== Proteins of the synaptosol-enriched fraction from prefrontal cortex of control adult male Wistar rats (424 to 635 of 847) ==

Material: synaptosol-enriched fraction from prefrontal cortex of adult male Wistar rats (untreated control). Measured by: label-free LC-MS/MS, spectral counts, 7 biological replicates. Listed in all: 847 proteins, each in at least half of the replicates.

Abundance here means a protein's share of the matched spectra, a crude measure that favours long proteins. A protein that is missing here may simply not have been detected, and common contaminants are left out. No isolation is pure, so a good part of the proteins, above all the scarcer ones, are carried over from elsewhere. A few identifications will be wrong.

Symbol,Name,Abundance (%),Found in,Usual location
Hbb,Hemoglobin subunit beta-1,0.061,7/7,
Cpe,Carboxypeptidase E,0.061,7/7,cytoplasmic vesicle and secretory vesicle
Dctn2,Dynactin subunit 2,0.061,6/7,cytoplasm and cytoskeleton
Gnas,Guanine nucleotide-binding protein G(s) subunit alpha isoforms short,0.06,7/7,cell membrane
Acot2/Acot1,"Acyl-coenzyme A thioesterase 2, mitochondrial",0.06,7/7,mitochondrion
Syp,Synaptophysin,0.06,7/7,cytoplasmic vesicle and secretory vesicle
Nckap1,Nck-associated protein 1,0.06,6/7,cell membrane and cell projection
Map1a,Microtubule-associated protein 1A,0.06,6/7,cytoplasm and cytoskeleton
Ctsb,Cathepsin B,0.06,7/7,lysosome and melanosome
Cct4,T-complex protein 1 subunit delta,0.06,7/7,cytoplasm and melanosome
Lhpp,Phospholysine phosphohistidine inorganic pyrophosphate phosphatase,0.06,6/7,cytoplasm and nucleus
Mpi,Mannose-6-phosphate isomerase,0.059,7/7,cytoplasm
Rcn2,Reticulocalbin-2,0.059,7/7,endoplasmic reticulum
Twf1,Twinfilin-1,0.059,7/7,cytoplasm and cytoskeleton
Ppp2r1b,Serine/threonine-protein phosphatase 2A 65 kDa regulatory subunit A beta isoform,0.059,7/7,
Prepl,Prolyl endopeptidase-like,0.059,7/7,cytoplasm and cytosol
Pea15,Astrocytic phosphoprotein PEA-15,0.059,7/7,cytoplasm
Psma4,Proteasome subunit alpha type-4,0.059,7/7,cytoplasm and nucleus
Gpx1,Glutathione peroxidase 1,0.059,7/7,cytoplasm and mitochondrion
Pura,Transcriptional activator protein Pur-alpha,0.058,7/7,nucleus
Anp32a,Acidic leucine-rich nuclear phosphoprotein 32 family member A,0.058,6/7,nucleus and cytoplasm
Dnm3,Dynamin-3,0.058,6/7,cytoplasm and cytoskeleton
Coro1b,Coronin-1B,0.058,7/7,cytoplasm and cytoskeleton
Trap1,"Heat shock protein 75 kDa, mitochondrial",0.057,6/7,mitochondrion
Gsn,Gelsolin,0.057,7/7,secreted and cytoplasm
Atp2b2,Plasma membrane calcium-transporting ATPase 2,0.057,7/7,cell membrane and synapse
L1cam,Neural cell adhesion molecule L1,0.057,7/7,cell membrane and cell projection
Itih3,Inter-alpha-trypsin inhibitor heavy chain H3,0.057,7/7,secreted
Arl3,ADP-ribosylation factor-like protein 3,0.056,7/7,Golgi and cytoplasm
Galm,Galactose mutarotase,0.056,7/7,cytoplasm
Gpt,Alanine aminotransferase 1,0.056,7/7,cytoplasm
Dlg1,Disks large homolog 1,0.056,6/7,cell membrane and basolateral cell membrane
Acad9,"Complex I assembly factor ACAD9, mitochondrial",0.056,6/7,mitochondrion
Etfb,Electron transfer flavoprotein subunit beta,0.056,6/7,mitochondrion
Naxe,NAD(P)H-hydrate epimerase,0.055,7/7,mitochondrion and secreted
Rap2b,Ras-related protein Rap-2b,0.055,6/7,recycling endosome membrane
Rab18,Ras-related protein Rab-18,0.055,7/7,endoplasmic reticulum and Golgi
Aldh1l1,Cytosolic 10-formyltetrahydrofolate dehydrogenase,0.055,6/7,cytoplasm and cytosol
Adk,Adenosine kinase,0.054,7/7,nucleus
Psmb6,Proteasome subunit beta type-6,0.054,7/7,cytoplasm and nucleus
Gaa,Lysosomal alpha-glucosidase,0.054,6/7,lysosome
Tars1/Tars2,"Threonine--tRNA ligase 1, cytoplasmic",0.054,6/7,cytoplasm
Nutf2,Nuclear transport factor 2,0.054,7/7,cytoplasm and cytosol
Gsr,Glutathione reductase,0.054,7/7,mitochondrion and cytoplasm
Phyhip,Phytanoyl-CoA hydroxylase-interacting protein,0.054,7/7,
Tppp,Tubulin polymerization-promoting protein,0.054,7/7,Golgi and cytoplasm
Mtpn,Myotrophin,0.054,7/7,cytoplasm and nucleus
Sec14l2,SEC14-like protein 2,0.053,7/7,cytoplasm and nucleus
Aldh1b1,"Aldehyde dehydrogenase X, mitochondrial",0.053,6/7,mitochondrion
Dclk1,Serine/threonine-protein kinase DCLK1,0.053,6/7,
Pdcd6ip,Programmed cell death 6-interacting protein,0.053,6/7,cytoplasm and cytosol
Acta2/Actg2/Actc1/…,"Actin, aortic smooth muscle",0.053,7/7,cytoplasm and cytoskeleton
Cct5,T-complex protein 1 subunit epsilon,0.053,6/7,cytoplasm and cytoskeleton
Cnrip1,CB1 cannabinoid receptor-interacting protein 1,0.053,7/7,
Pld3,5'-3' exonuclease PLD3,0.052,7/7,endoplasmic reticulum and lysosome
Bsg,Basigin,0.052,6/7,cell membrane and photoreceptor inner segment
Aldh1a2/Aldh1a3,Retinal dehydrogenase 2,0.052,7/7,cytoplasm
Enoph1,Enolase-phosphatase E1,0.052,7/7,cytoplasm and nucleus
Rala,Ras-related protein Ral-A,0.052,7/7,cell membrane and cleavage furrow
Serpina1,Alpha-1-antiproteinase,0.051,7/7,secreted
Nudt3,Diphosphoinositol polyphosphate phosphohydrolase 1,0.05,7/7,cytoplasm and nucleus
Gnb2,Guanine nucleotide-binding protein G(I)/G(S)/G(T) subunit beta-2,0.05,7/7,cytoplasm and perinuclear region
Txn,Thioredoxin,0.05,7/7,nucleus and cytoplasm
Tpp2,Tripeptidyl-peptidase 2,0.05,6/7,cytoplasm and nucleus
Csnk2b,Casein kinase II subunit beta,0.05,7/7,nucleus
Nqo1,NAD(P)H dehydrogenase [quinone] 1,0.049,6/7,cytoplasm and cytosol
Phyhipl,Phytanoyl-CoA hydroxylase-interacting protein-like,0.049,7/7,
Selenbp1,Methanethiol oxidase,0.049,7/7,nucleus and cytoplasm
Gsta4,Glutathione S-transferase alpha-4,0.049,7/7,cytoplasm
Prkar1a/Prkar1b,cAMP-dependent protein kinase type I-alpha regulatory subunit,0.048,6/7,cell membrane
Dlat,"Dihydrolipoyllysine-residue acetyltransferase component of pyruvate dehydrogenase complex, mitochondrial",0.048,7/7,mitochondrion
Eif5a,Eukaryotic translation initiation factor 5A-1,0.048,7/7,cytoplasm and nucleus
Atcay,Caytaxin,0.047,7/7,cell projection and axon
Rgs6/Rgs7,Regulator of G-protein signaling 6,0.047,7/7,cytoplasm and cytosol
Pnpo,Pyridoxine-5'-phosphate oxidase,0.047,7/7,
Dpp7,Dipeptidyl peptidase 2,0.047,7/7,lysosome and cytoplasmic vesicle
Ap2s1,AP-2 complex subunit sigma,0.047,7/7,cell membrane and membrane
Nherf1,Na(+)/H(+) exchange regulatory cofactor NHE-RF1,0.046,7/7,cytoplasm and apical cell membrane
Septin8,Septin-8,0.046,6/7,cytoplasm and cytoskeleton
Naxd,ATP-dependent (S)-NAD(P)H-hydrate dehydratase,0.046,6/7,mitochondrion
Baiap2,BAR/IMD domain-containing adapter protein 2,0.046,7/7,cytoplasm and membrane
Hdhd2,Haloacid dehalogenase-like hydrolase domain-containing protein 2,0.045,7/7,
Slc1a6/Slc1a3,Excitatory amino acid transporter 4,0.045,7/7,cell membrane
Epn1,Epsin-1,0.045,6/7,cytoplasm and cell membrane
Nadk2,"NAD kinase 2, mitochondrial",0.045,7/7,mitochondrion
Nudc,Nuclear migration protein nudC,0.045,6/7,cytoplasm and cytoskeleton
S100b,Protein S100-B,0.045,7/7,cytoplasm and nucleus
Tollip,Toll-interacting protein,0.045,7/7,cytoplasm and endosome
Ppm1a,Protein phosphatase 1A,0.044,6/7,nucleus and cytoplasm
Purb,Transcriptional regulator protein Pur-beta,0.044,7/7,nucleus
Sh3glb2,Endophilin-B2,0.044,6/7,cytoplasm
Pdia6,Protein disulfide-isomerase A6,0.044,7/7,endoplasmic reticulum and cell membrane
Pdha1,"Pyruvate dehydrogenase E1 component subunit alpha, somatic form, mitochondrial",0.044,7/7,mitochondrion
Fkbp4,Peptidyl-prolyl cis-trans isomerase FKBP4,0.043,6/7,cytoplasm and cytosol
Cadm1,Cell adhesion molecule 1,0.043,7/7,cell membrane and synapse
Enpp6,Glycerophosphocholine cholinephosphodiesterase ENPP6,0.043,5/7,cell membrane
Eef1d,Elongation factor 1-delta,0.043,7/7,nucleus
Lin7a/Lin7b,Protein lin-7 homolog A,0.043,6/7,cell membrane and basolateral cell membrane
Ppt1,Palmitoyl-protein thioesterase 1,0.043,7/7,lysosome and secreted
Ppm1e,Protein phosphatase 1E,0.042,7/7,nucleus and cytoplasm
Gclc,Glutamate--cysteine ligase catalytic subunit,0.042,6/7,
Aak1,AP2-associated protein kinase 1,0.042,5/7,cell membrane and membrane
Erp29,Endoplasmic reticulum resident protein 29,0.042,6/7,endoplasmic reticulum and melanosome
Rpl7,Large ribosomal subunit protein uL30,0.042,6/7,cytoplasm
Cst3,Cystatin-C,0.042,7/7,secreted
Akap5,A-kinase anchor protein 5,0.042,5/7,postsynaptic recycling endosome membrane and cell projection
Dlst,"Dihydrolipoyllysine-residue succinyltransferase component of 2-oxoglutarate dehydrogenase complex, mitochondrial",0.042,7/7,mitochondrion and nucleus
Hagh,"Hydroxyacylglutathione hydrolase, mitochondrial",0.041,7/7,mitochondrion and cytoplasm
Ddt,D-dopachrome decarboxylase,0.041,7/7,cytoplasm
Tomm34,Mitochondrial import receptor subunit TOM34,0.041,6/7,cytoplasm and mitochondrion
Sord,Sorbitol dehydrogenase,0.041,7/7,mitochondrion and cell projection
Pgp,Glycerol-3-phosphate phosphatase,0.041,7/7,
Suclg1,"Succinate--CoA ligase [ADP/GDP-forming] subunit alpha, mitochondrial",0.041,7/7,mitochondrion
Snd1,Staphylococcal nuclease domain-containing protein 1,0.04,6/7,cytoplasm and nucleus
Hnrnph2,Heterogeneous nuclear ribonucleoprotein H2,0.04,7/7,nucleus and nucleoplasm
Psmc3,26S proteasome regulatory subunit 6A,0.04,6/7,cytoplasm and nucleus
Pabpc1,Polyadenylate-binding protein 1,0.04,6/7,cytoplasm and stress granule
Hibch,"3-hydroxyisobutyryl-CoA hydrolase, mitochondrial",0.039,6/7,mitochondrion
Ech1,"Delta(3,5)-Delta(2,4)-dienoyl-CoA isomerase, mitochondrial",0.039,7/7,mitochondrion and peroxisome
Pde1b/Pde1c,"Dual specificity calcium/calmodulin-dependent 3',5'-cyclic nucleotide phosphodiesterase 1B",0.039,6/7,cytoplasm and cytosol
Rhob,Rho-related GTP-binding protein RhoB,0.039,7/7,late endosome membrane and cell membrane
Nucb1,Nucleobindin-1,0.039,5/7,Golgi and cytoplasm
Atp6v1f,V-type proton ATPase subunit F,0.039,5/7,cytoplasmic vesicle and secretory vesicle
Ncald,Neurocalcin-delta,0.039,7/7,
Gna11,Guanine nucleotide-binding protein subunit alpha-11,0.038,7/7,cell membrane and cytoplasm
Glrx3,Glutaredoxin-3,0.038,7/7,cytoplasm and cytosol
Ddx39a/Ddx39b,ATP-dependent RNA helicase DDX39A,0.038,5/7,nucleus and cytoplasm
Vars1,Valine--tRNA ligase,0.038,7/7,
Tufm,"Elongation factor Tu, mitochondrial",0.038,7/7,mitochondrion
Hsd17b10,3-hydroxyacyl-CoA dehydrogenase type-2,0.038,6/7,mitochondrion
Atp1a2/Atp12a/Atp1a4,Sodium/potassium-transporting ATPase subunit alpha-2,0.038,4/7,membrane and cell membrane
Septin9,Septin-9,0.038,7/7,cytoplasm and cytoskeleton
Abhd14b,Putative protein-lysine deacylase ABHD14B,0.038,7/7,cytoplasm and nucleus
Mif,Macrophage migration inhibitory factor,0.037,7/7,secreted and cytoplasm
Auh,"Methylglutaconyl-CoA hydratase, mitochondrial",0.037,6/7,mitochondrion
Tst,Thiosulfate sulfurtransferase,0.037,7/7,mitochondrion
Gpc1,Glypican-1,0.037,6/7,cell membrane and endosome
Cbs,Cystathionine beta-synthase,0.037,7/7,cytoplasm and nucleus
Ncl,Nucleolin,0.037,7/7,nucleus and nucleolus
Acsf2,"Medium-chain acyl-CoA ligase ACSF2, mitochondrial",0.037,6/7,mitochondrion
Gpd1,"Glycerol-3-phosphate dehydrogenase [NAD(+)], cytoplasmic",0.037,6/7,cytoplasm
Idh3g,"Isocitrate dehydrogenase [NAD] subunit gamma 1, mitochondrial",0.037,7/7,mitochondrion
Rpsa,Small ribosomal subunit protein uS2,0.037,7/7,cell membrane and cytoplasm
Atp5f1d,"ATP synthase F(1) complex subunit delta, mitochondrial",0.037,7/7,mitochondrion
Tiprl,TIP41-like protein,0.036,6/7,cytoplasm
Trim2,Tripartite motif-containing protein 2,0.036,7/7,
Wdr7,WD repeat-containing protein 7,0.036,6/7,
Mat2a,S-adenosylmethionine synthase isoform type-2,0.036,7/7,
Dcps,m7GpppX diphosphatase,0.036,6/7,cytoplasm and nucleus
Aldh4a1,"Delta-1-pyrroline-5-carboxylate dehydrogenase, mitochondrial",0.036,6/7,mitochondrion
Vamp3/Vamp2,Vesicle-associated membrane protein 3,0.036,6/7,early endosome membrane and recycling endosome membrane
Akr7a2,Aflatoxin B1 aldehyde reductase member 2,0.035,6/7,mitochondrion and Golgi
Mat2b,Methionine adenosyltransferase 2 subunit beta,0.035,7/7,
Mapk3/Mapk6/Mapk4,Mitogen-activated protein kinase 3,0.035,6/7,cytoplasm and nucleus
Gps1,COP9 signalosome complex subunit 1,0.035,6/7,cytoplasm and nucleus
Ckm,Creatine kinase M-type,0.035,4/7,cytoplasm
Ehd3,EH domain-containing protein 3,0.035,6/7,recycling endosome membrane and cell membrane
Gss,Glutathione synthetase,0.035,6/7,
Cops3,COP9 signalosome complex subunit 3,0.035,7/7,cytoplasm and nucleus
Osbpl1a,Oxysterol-binding protein-related protein 1,0.034,6/7,late endosome
Naga,Alpha-N-acetylgalactosaminidase,0.034,6/7,lysosome
Myh10,Myosin-10,0.034,4/7,cell projection and lamellipodium
Pvalb,Parvalbumin alpha,0.034,7/7,
Cplx1,Complexin-1,0.034,6/7,cytoplasm and cytosol
Igg-2a,Ig gamma-1 chain C region,0.034,7/7,
Jup,Junction plakoglobin,0.034,6/7,cell junction and adherens junction
Grb2,Growth factor receptor-bound protein 2,0.033,6/7,nucleus and cytoplasm
Itpka,Inositol-trisphosphate 3-kinase A,0.033,6/7,cytoplasm and cytoskeleton
Ndufa10,"NADH dehydrogenase [ubiquinone] 1 alpha subcomplex subunit 10, mitochondrial",0.033,6/7,mitochondrion
Ppp1r11,E3 ubiquitin-protein ligase PPP1R11,0.033,5/7,
Uggt1,UDP-glucose:glycoprotein glucosyltransferase 1,0.033,6/7,endoplasmic reticulum
Cntn2,Contactin-2,0.033,7/7,cell membrane
Clip2,CAP-Gly domain-containing linker protein 2,0.033,6/7,cytoplasm and cytoskeleton
Ptges3,Prostaglandin E synthase 3,0.033,6/7,cytoplasm
Dbnl,Drebrin-like protein,0.032,7/7,cytoplasm and cytoskeleton
Epdr1,Mammalian ependymin-related protein 1,0.032,7/7,lysosome and secreted
Them4,Acyl-coenzyme A thioesterase THEM4,0.032,6/7,cell membrane and cell projection
Pcsk1n,ProSAAS,0.032,7/7,secreted and Golgi
Cd47,Leukocyte surface antigen CD47,0.032,7/7,cell membrane
Vps29,Vacuolar protein sorting-associated protein 29,0.032,7/7,cytoplasm and membrane
Add2,Beta-adducin,0.032,6/7,cytoplasm and cytoskeleton
Uqcrc1,"Cytochrome b-c1 complex subunit 1, mitochondrial",0.031,6/7,mitochondrion
Cops2,COP9 signalosome complex subunit 2,0.031,6/7,cytoplasm and nucleus
Sgtb,Small glutamine-rich tetratricopeptide repeat-containing protein beta,0.031,7/7,
Eif2s1,Eukaryotic translation initiation factor 2 subunit 1,0.031,7/7,cytoplasm and stress granule
Ndufv2,"NADH dehydrogenase [ubiquinone] flavoprotein 2, mitochondrial",0.031,7/7,mitochondrion
Hmgcs1,"Hydroxymethylglutaryl-CoA synthase, cytoplasmic",0.031,5/7,cytoplasm
Necab1,N-terminal EF-hand calcium-binding protein 1,0.03,6/7,cytoplasm
Tagln2,Transgelin-2,0.03,6/7,
Kras,GTPase KRas,0.029,6/7,cell membrane and endomembrane system
Fhit,Bis(5'-adenosyl)-triphosphatase,0.029,6/7,cytoplasm and nucleus
Nptx1,Neuronal pentraxin-1,0.029,6/7,secreted and cytoplasmic vesicle
Ide,Insulin-degrading enzyme,0.029,5/7,cytoplasm and cytosol
Gsta6,Glutathione S-transferase A6,0.029,7/7,cytoplasm
Rab35,Ras-related protein Rab-35,0.029,7/7,cell membrane and membrane
Alad,Delta-aminolevulinic acid dehydratase,0.029,6/7,cytoplasm and cytosol
Slc25a4,ADP/ATP translocase 1,0.029,4/7,mitochondrion and membrane
Hadh,"Hydroxyacyl-coenzyme A dehydrogenase, mitochondrial",0.029,7/7,mitochondrion
Arsb,Arylsulfatase B,0.029,6/7,lysosome and cell surface
Dnajc5,DnaJ homolog subfamily C member 5,0.029,6/7,cytoplasm and cytosol
Anxa3,Annexin A3,0.029,4/7,
Uba3,NEDD8-activating enzyme E1 catalytic subunit,0.029,6/7,
Gad2,Glutamate decarboxylase 2,0.028,6/7,cytoplasm and cytosol
Cplx2,Complexin-2,0.028,7/7,cytoplasm and cytosol
Pacsin2,Protein kinase C and casein kinase substrate in neurons 2 protein,0.028,6/7,cytoplasm and cytoskeleton
Scpep1,Retinoid-inducible serine carboxypeptidase,0.028,5/7,secreted
Abr/Bcr,Active breakpoint cluster region-related protein,0.028,7/7,cell projection and dendritic spine
C3,Complement C3,0.028,5/7,secreted and cell surface
Hp,Haptoglobin,0.028,5/7,secreted
Dync1h1,Cytoplasmic dynein 1 heavy chain 1,0.027,4/7,cytoplasm and cytoskeleton
Arrb1,Beta-arrestin-1,0.027,6/7,cytoplasm and nucleus
Nptxr,Neuronal pentraxin receptor,0.027,5/7,membrane